**FTSH4 – ATP-dependent zinc metalloprotease FTSH 4, mitochondrial, Arabidopsis thaliana**

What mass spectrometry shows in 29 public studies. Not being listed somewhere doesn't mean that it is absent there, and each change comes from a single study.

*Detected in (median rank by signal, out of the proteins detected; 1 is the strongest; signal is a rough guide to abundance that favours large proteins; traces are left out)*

dry seed	rank 470 of 2800 (1 study)
seedling	rank 1400 of 4500 (8 studies, middle half 1300 to 1900)
cell suspension culture	rank 1500 of 4800 (1 study)
mature pollen	rank 1400 of 3700 (1 study)
root	rank 2200 of 6200 (4 studies, 1100 to 4300)
seedling (Arabidopsis thaliana with Actinacidiphila bryophytorum)	rank 1400 of 2400 (1 study)
seedling (Arabidopsis thaliana with Actinacidiphila cocklensis)	rank 1400 of 2400 (1 study)
cultured cells	rank 1700 of 3500 (3 studies, 900 to 2800)
seed	rank 2900 of 7800 (1 study)
whole plant	rank 2500 of 4900 (3 studies, 2200 to 3300)
leaf	rank 2600 of 4300 (1 study)

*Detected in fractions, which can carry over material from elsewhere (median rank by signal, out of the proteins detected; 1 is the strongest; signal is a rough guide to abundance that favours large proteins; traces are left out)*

root, plasma membrane	rank 450 of 4800 (1 study)
inflorescence, nuclei-enriched extract	rank 600 of 3200 (1 study)
seed, polysomes	rank 1800 of 6400 (1 study)

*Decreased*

carbon starvation vs control with carbon — Arabidopsis thaliana Col-0 plants — 7.5× (n=4)
carbon starvation vs control with carbon, in atg5 knockout — Arabidopsis thaliana plants — 2.7× (n=4)
nitrogen starvation vs control with nitrogen, in atg7 knockout — Arabidopsis thaliana plants — 1.7× (n=4)
carbon starvation vs control with carbon, in atg8 nine-gene mutant — Arabidopsis thaliana plants — 6× (n=4)

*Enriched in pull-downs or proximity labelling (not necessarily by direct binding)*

IMTACT affinity-purified vs crude mitochondrial fraction, flower buds — mitochondria from flower buds of Arabidopsis thaliana expressing the IMTACT construct — 4.7× (n=4)
mtIF3-HA pull-down vs wild-type control pull-down — anti-HA pull-downs from mitochondria purified from Arabidopsis thaliana — 7.8× (n=2)
Turbo-FMT pull-down vs Turbo-YFP pull-down — streptavidin pull-downs of biotinylated proteins from Arabidopsis thaliana seedlings — quantified only in Turbo-FMT (n=3)
AHA-labelled click enrichment vs no-AHA control — click-enriched newly synthesized proteins from Arabidopsis thaliana seedlings — quantified only in AHA unstressed (n=4)